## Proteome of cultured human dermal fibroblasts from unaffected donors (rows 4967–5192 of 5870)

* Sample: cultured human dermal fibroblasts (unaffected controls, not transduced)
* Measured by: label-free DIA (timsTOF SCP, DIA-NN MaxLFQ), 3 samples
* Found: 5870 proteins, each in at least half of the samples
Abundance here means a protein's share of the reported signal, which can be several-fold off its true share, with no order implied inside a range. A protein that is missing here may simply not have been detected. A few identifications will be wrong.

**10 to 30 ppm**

| Gene | Accession | Name |
| --- | --- | --- |
| ABCD4 | O14678 | Lysosomal cobalamin transporter ABCD4 |
| ABCF3 | Q9NUQ8 | ATP-binding cassette sub-family F member 3 |
| ABHD6 | Q9BV23 | Monoacylglycerol lipase ABHD6 |
| ABRAXAS1 | Q6UWZ7 | BRCA1-A complex subunit Abraxas 1 |
| ACAD8 | Q9UKU7 | Isobutyryl-CoA dehydrogenase, mitochondrial |
| ACOX2 | Q99424 | Peroxisomal acyl-coenzyme A oxidase 2 |
| ACY1 | Q03154 | Aminoacylase-1 |
| ADI1 | Q9BV57 | Acireductone dioxygenase |
| AKT3 | Q9Y243 | RAC-gamma serine/threonine-protein kinase |
| APBB1 | O00213 | Amyloid beta precursor protein binding family B member 1 |
| ARIH2 | O95376 | E3 ubiquitin-protein ligase ARIH2 |
| ARMC6 | Q6NXE6 | Armadillo repeat-containing protein 6 |
| ATE1 | O95260 | Arginyl-tRNA--protein transferase 1 |
| ATP11B | Q9Y2G3 | Phospholipid-transporting ATPase IF |
| BCAS3 | Q9H6U6 | BCAS3 microtubule associated cell migration factor |
| BICRAL | Q6AI39 | BRD4-interacting chromatin-remodeling complex-associated protein-like |
| BRCC3 | P46736 | Lys-63-specific deubiquitinase BRCC36 |
| C17orf75 | Q9HAS0 | Protein Njmu-R1 |
| C1GALT1 | Q9NS00 | Glycoprotein-N-acetylgalactosamine 3-beta-galactosyltransferase 1 |
| C1RL | Q9NZP8 | Complement C1r subcomponent-like protein |
| C2CD2L | O14523 | Phospholipid transfer protein C2CD2L |
| C5orf24 | Q7Z6I8 | UPF0461 protein C5orf24 |
| C8orf82 | Q6P1X6 | UPF0598 protein C8orf82 |
| C9orf78 | Q9NZ63 | Splicing factor C9orf78 |
| CAPN7 | Q9Y6W3 | Calpain-7 |
| CBY1 | Q9Y3M2 | Protein chibby homolog 1 |
| CCDC9B | Q6ZUT6 | Coiled-coil domain-containing protein 9B |
| CCN3 | P48745 | CCN family member 3 |
| CENPC | Q03188 | Centromere protein C |
| CEP250 | Q9BV73 | Centrosome-associated protein CEP250 |
| CETN3 | O15182 | Centrin-3 |
| CGGBP1 | Q9UFW8 | CGG triplet repeat-binding protein 1 |
| CHPF2 | Q9P2E5 | Chondroitin sulfate glucuronyltransferase |
| CHUK | O15111 | Inhibitor of nuclear factor kappa-B kinase subunit alpha |
| CIZ1 | Q9ULV3 | Cip1-interacting zinc finger protein |
| CLK2 | P49760 | Dual specificity protein kinase CLK2 |
| CLUAP1 | Q96AJ1 | Clusterin-associated protein 1 |
| DCUN1D5 | Q9BTE7 | DCN1-like protein 5 |
| DMXL1 | Q9Y485 | DmX-like protein 1 |
| DNAJB9 | Q9UBS3 | DnaJ homolog subfamily B member 9 |
| DNAJC16 | Q9Y2G8 | DnaJ homolog subfamily C member 16 |
| DNAJC17 | Q9NVM6 | DnaJ homolog subfamily C member 17 |
| DUSP14 | O95147 | Dual specificity protein phosphatase 14 |
| DYRK1A | Q13627 | Dual specificity tyrosine-phosphorylation-regulated kinase 1A |
| EML3 | Q32P44 | Echinoderm microtubule-associated protein-like 3 |
| EMSY | Q7Z589 | BRCA2-interacting transcriptional repressor EMSY |
| ENTPD5 | O75356 | Nucleoside diphosphate phosphatase ENTPD5 |
| EVL | Q9UI08 | Ena/VASP-like protein |
| FHIP2B | Q86V87 | FHF complex subunit HOOK-interacting protein 2B |
| FPGS | Q05932 | Folylpolyglutamate synthase, mitochondrial |
| GADD45GIP1 | Q8TAE8 | Large ribosomal subunit protein mL64 |
| GALK2 | Q01415 | N-acetylgalactosamine kinase |
| GIGYF1 | O75420 | GRB10-interacting GYF protein 1 |
| GLCE | O94923 | D-glucuronyl C5-epimerase |
| GLE1 | Q53GS7 | mRNA export factor GLE1 |
| GRB10 | Q13322 | Growth factor receptor-bound protein 10 |
| GTPBP2 | Q9BX10 | GTP-binding protein 2 |
| H1-1 | Q02539 | Histone H1.1 |
| HAUS6 | Q7Z4H7 | HAUS augmin-like complex subunit 6 |
| HAX1 | O00165 | HCLS1-associated protein X-1 |
| HECTD3 | Q5T447 | E3 ubiquitin-protein ligase HECTD3 |
| IFT122 | Q9HBG6 | Intraflagellar transport protein 122 homolog |
| IKBKB | O14920 | Inhibitor of nuclear factor kappa-B kinase subunit beta |
| IL1R1 | P14778 | Interleukin-1 receptor type 1 |
| IMPACT | Q9P2X3 | Protein IMPACT |
| INTS1 | Q8N201 | Integrator complex subunit 1 |
| IPO8 | O15397 | Importin-8 |
| IRAK4 | Q9NWZ3 | Interleukin-1 receptor-associated kinase 4 |
| ISG20L2 | Q9H9L3 | Interferon-stimulated 20 kDa exonuclease-like 2 |
| KCT2 | Q8NC54 | Keratinocyte-associated transmembrane protein 2 |
| KCTD21 | Q4G0X4 | BTB/POZ domain-containing protein KCTD21 |
| KDM2A | Q9Y2K7 | Lysine-specific demethylase 2A |
| KDM5A | P29375 | Lysine-specific demethylase 5A |
| KIAA0513 | O60268 | Uncharacterized protein KIAA0513 |
| KRT6C | P48668 | Keratin, type II cytoskeletal 6C |
| LGR4 | Q9BXB1 | Leucine-rich repeat-containing G-protein coupled receptor 4 |
| LRP6 | O75581 | Low-density lipoprotein receptor-related protein 6 |
| LRRC57 | Q8N9N7 | Leucine-rich repeat-containing protein 57 |
| LSM14B | Q9BX40 | Protein LSM14 homolog B |
| LTBP3 | Q9NS15 | Latent-transforming growth factor beta-binding protein 3 |
| MAPKAPK2 | P49137 | MAP kinase-activated protein kinase 2 |
| MED25 | Q71SY5 | Mediator of RNA polymerase II transcription subunit 25 |
| MFAP2 | P55001 | Microfibrillar-associated protein 2 |
| MIDEAS | Q6PJG2 | Mitotic deacetylase-associated SANT domain protein |
| MKRN2 | Q9H000 | E3 ubiquitin-protein ligase makorin-2 |
| MLH1 | P40692 | DNA mismatch repair protein Mlh1 |
| MON2 | Q7Z3U7 | Protein MON2 homolog |
| MRFAP1 | Q9Y605 | MORF4 family-associated protein 1 |
| MRI1 | Q9BV20 | Methylthioribose-1-phosphate isomerase |
| MRM3 | Q9HC36 | rRNA methyltransferase 3, mitochondrial |
| MRPL51 | Q4U2R6 | Large ribosomal subunit protein mL51 |
| MRPL52 | Q86TS9 | Large ribosomal subunit protein mL52 |
| MRPL55 | Q7Z7F7 | Large ribosomal subunit protein mL55 |
| MRPS18A | Q9NVS2 | Large ribosomal subunit protein mL66 |
| MTIF3 | Q9H2K0 | Translation initiation factor IF-3, mitochondrial |
| MVD | P53602 | Diphosphomevalonate decarboxylase |
| NAA30 | Q147X3 | N-alpha-acetyltransferase 30 |
| NAA35 | Q5VZE5 | N-alpha-acetyltransferase 35, NatC auxiliary subunit |
| NANP | Q8TBE9 | N-acylneuraminate-9-phosphatase |
| NBEAL1 | Q6ZS30 | Neurobeachin-like protein 1 |
| NCAPG | Q9BPX3 | Condensin complex subunit 3 |
| NCOA4 | Q13772 | Nuclear receptor coactivator 4 |
| NDRG3 | Q9UGV2 | Protein NDRG3 |
| NDUFB5 | O43674 | NADH dehydrogenase [ubiquinone] 1 beta subcomplex subunit 5, mitochondrial |
| NDUFB8 | O95169 | NADH dehydrogenase [ubiquinone] 1 beta subcomplex subunit 8, mitochondrial |
| NECAP1 | Q8NC96 | Adaptin ear-binding coat-associated protein 1 |
| NEK3 | P51956 | Serine/threonine-protein kinase Nek3 |
| NLRX1 | Q86UT6 | NLR family member X1 |
| NMI | Q13287 | N-myc-interactor |
| NOA1 | Q8NC60 | Nitric oxide-associated protein 1 |
| NOG | Q13253 | Noggin |
| NSD3 | Q9BZ95 | Histone-lysine N-methyltransferase NSD3 |
| NUAK1 | O60285 | NUAK family SNF1-like kinase 1 |
| NUDCD1 | Q96RS6 | NudC domain-containing protein 1 |
| PAK4 | O96013 | Serine/threonine-protein kinase PAK 4 |
| PARG | Q86W56 | Poly(ADP-ribose) glycohydrolase |
| PARS2 | Q7L3T8 | Probable proline--tRNA ligase, mitochondrial |
| PCNT | O95613 | Pericentrin |
| PHKB | Q93100 | Phosphorylase b kinase regulatory subunit beta |
| PITHD1 | Q9GZP4 | PITH domain-containing protein 1 |
| PITPNM1 | O00562 | Membrane-associated phosphatidylinositol transfer protein 1 |
| PKLR | P30613 | Pyruvate kinase PKLR |
| POLB | P06746 | DNA polymerase beta |
| POLD1 | P28340 | DNA polymerase delta catalytic subunit |
| POLR2G | P62487 | DNA-directed RNA polymerase II subunit RPB7 |
| POMK | Q9H5K3 | Protein O-mannose kinase |
| PPP1R12B | O60237 | Protein phosphatase 1 regulatory subunit 12B |
| PPP2R1B | P30154 | Serine/threonine-protein phosphatase 2A 65 kDa regulatory subunit A beta isoform |
| PPP2R5A | Q15172 | Serine/threonine-protein phosphatase 2A 56 kDa regulatory subunit alpha isoform |
| PRCC | Q92733 | Proline-rich protein PRCC |
| PRDM2 | Q13029 | PR domain zinc finger protein 2 |
| PSTPIP2 | Q9H939 | Proline-serine-threonine phosphatase-interacting protein 2 |
| PTBP2 | Q9UKA9 | Polypyrimidine tract-binding protein 2 |
| PTER | Q96BW5 | N-acetyltaurine hydrolase |
| PTRH1 | Q86Y79 | Peptidyl-tRNA hydrolase |
| RABEPK | Q7Z6M1 | Rab9 effector protein with kelch motifs |
| RBL2 | Q08999 | Retinoblastoma-like protein 2 |
| RELB | Q01201 | Transcription factor RelB |
| RIGI | O95786 | Antiviral innate immune response receptor RIG-I |
| RIN1 | Q13671 | Ras and Rab interactor 1 |
| RLF | Q13129 | Zinc finger protein Rlf |
| RMND1 | Q9NWS8 | Required for meiotic nuclear division protein 1 homolog |
| RNASEH2B | Q5TBB1 | Ribonuclease H2 subunit B |
| RNASEH2C | Q8TDP1 | Ribonuclease H2 subunit C |
| SCAF1 | Q9H7N4 | Splicing factor, arginine/serine-rich 19 |
| SEC22A | Q96IW7 | Vesicle-trafficking protein SEC22a |
| SETMAR | Q53H47 | Histone-lysine N-methyltransferase SETMAR |
| SH3BP2 | P78314 | SH3 domain-binding protein 2 |
| SLAIN2 | Q9P270 | SLAIN motif-containing protein 2 |
| SLC33A1 | O00400 | Acetyl-coenzyme A transporter 1 |
| SMG1 | Q96Q15 | Serine/threonine-protein kinase SMG1 |
| SMG9 | Q9H0W8 | Nonsense-mediated mRNA decay factor SMG9 |
| SNX30 | Q5VWJ9 | Sorting nexin-30 |
| SPC25 | Q9HBM1 | Kinetochore protein Spc25 |
| SQLE | Q14534 | Squalene monooxygenase |
| ST7 | Q9NRC1 | Suppressor of tumorigenicity 7 protein |
| STAMBPL1 | Q96FJ0 | AMSH-like protease |
| TAF9 | Q16594 | Transcription initiation factor TFIID subunit 9 |
| TEFM | Q96QE5 | Transcription elongation factor, mitochondrial |
| TGFBR1 | P36897 | TGF-beta receptor type-1 |
| TMEM33 | P57088 | Transmembrane protein 33 |
| TOE1 | Q96GM8 | Target of EGR1 protein 1 |
| TPST2 | O60704 | Protein-tyrosine sulfotransferase 2 |
| TRIM24 | O15164 | Transcription intermediary factor 1-alpha |
| TRMT1 | Q9NXH9 | tRNA (guanine(26)-N(2))-dimethyltransferase |
| TTC21B | Q7Z4L5 | Tetratricopeptide repeat protein 21B |
| TTC39C | Q8N584 | Tetratricopeptide repeat protein 39C |
| TTC5 | Q8N0Z6 | Tetratricopeptide repeat protein 5 |
| UBA7 | P41226 | Ubiquitin-like modifier-activating enzyme 7 |
| UBAC1 | Q9BSL1 | Ubiquitin-associated domain-containing protein 1 |
| UBAP1 | Q9NZ09 | Ubiquitin-associated protein 1 |
| UBR3 | Q6ZT12 | E3 ubiquitin-protein ligase UBR3 |
| UNC13B | O14795 | Protein unc-13 homolog B |
| WAPL | Q7Z5K2 | Wings apart-like protein homolog |
| XPO4 | Q9C0E2 | Exportin-4 |
| XYLT2 | Q9H1B5 | Xylosyltransferase 2 |
| YJU2 | Q9BW85 | Splicing factor YJU2 |
| ZMYND11 | Q15326 | Zinc finger MYND domain-containing protein 11 |
| ZNF503 | Q96F45 | Zinc finger protein 503 |
| ZNF516 | Q92618 | Zinc finger protein 516 |
| ZNF668 | Q96K58 | Zinc finger protein 668 |

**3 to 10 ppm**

| Gene name | Protein id | Description |
| --- | --- | --- |
| ACACA | Q13085 | Acetyl-CoA carboxylase 1 |
| ACBD6 | Q9BR61 | Acyl-CoA-binding domain-containing protein 6 |
| ALG3 | Q92685 | Dol-P-Man:Man(5)GlcNAc(2)-PP-Dol alpha-1,3-mannosyltransferase |
| CHRAC1 | Q9NRG0 | Chromatin accessibility complex protein 1 |
| CLEC3B | P05452 | Tetranectin |
| CNOT11 | Q9UKZ1 | CCR4-NOT transcription complex subunit 11 |
| CYGB | Q8WWM9 | Cytoglobin |
| DAP | P51397 | Death-associated protein 1 |
| DPYD | Q12882 | Dihydropyrimidine dehydrogenase [NADP(+)] |
| ERBB2 | P04626 | Receptor tyrosine-protein kinase erbB-2 |
| ERCC2 | P18074 | General transcription and DNA repair factor IIH helicase subunit XPD |
| FBXW11 | Q9UKB1 | F-box/WD repeat-containing protein 11 |
| HOXC8 | P31273 | Homeobox protein Hox-C8 |
| IBA57 | Q5T440 | Iron-sulfur cluster assembly factor IBA57, mitochondrial |
| INO80 | Q9ULG1 | Chromatin-remodeling ATPase INO80 |
| LOXL1 | Q08397 | Lysyl oxidase homolog 1 |
| LRIF1 | Q5T3J3 | Ligand-dependent nuclear receptor-interacting factor 1 |
| MSH3 | P20585 | DNA mismatch repair protein Msh3 |
| NDE1 | Q9NXR1 | Nuclear distribution protein nudE homolog 1 |
| NDUFAF7 | Q7L592 | Protein arginine methyltransferase NDUFAF7, mitochondrial |
| NEPRO | Q6NW34 | Nucleolus and neural progenitor protein |
| NME3 | Q13232 | Nucleoside diphosphate kinase 3 |
| NT5DC2 | Q9H857 | 5'-nucleotidase domain-containing protein 2 |
| OMA1 | Q96E52 | Metalloendopeptidase OMA1, mitochondrial |
| PCDHGA11 | Q9Y5H2 | Protocadherin gamma-A11 |
| PDCL | Q13371 | Phosducin-like protein |
| PEX5 | P50542 | Peroxisomal targeting signal 1 receptor |
| PIK3CA | P42336 | Phosphatidylinositol 4,5-bisphosphate 3-kinase catalytic subunit alpha isoform |
| PPP1R11 | O60927 | E3 ubiquitin-protein ligase PPP1R11 |
| PRAG1 | Q86YV5 | Inactive tyrosine-protein kinase PRAG1 |
| RNF14 | Q9UBS8 | E3 ubiquitin-protein ligase RNF14 |
| RSRC2 | Q7L4I2 | Arginine/serine-rich coiled-coil protein 2 |
| STEAP3 | Q658P3 | Metalloreductase STEAP3 |
| TGFBR3 | Q03167 | Transforming growth factor beta receptor type 3 |
| THEM4 | Q5T1C6 | Acyl-coenzyme A thioesterase THEM4 |
| TIMM17A | Q99595 | Mitochondrial import inner membrane translocase subunit Tim17-A |
| TMEM65 | Q6PI78 | Transmembrane protein 65 |
| TTC4 | O95801 | Tetratricopeptide repeat protein 4 |
| TULP3 | O75386 | Tubby-related protein 3 |
| URB1 | O60287 | Nucleolar pre-ribosomal-associated protein 1 |
| USP53 | Q70EK8 | Ubiquitin carboxyl-terminal hydrolase 53 |
| UTP25 | Q68CQ4 | U3 small nucleolar RNA-associated protein 25 homolog |
| XPR1 | Q9UBH6 | Solute carrier family 53 member 1 |
| ZFTRAF1 | P0DTL6 | Zinc finger TRAF-type-containing protein 1 |
| ZNF644 | Q9H582 | Zinc finger protein 644 |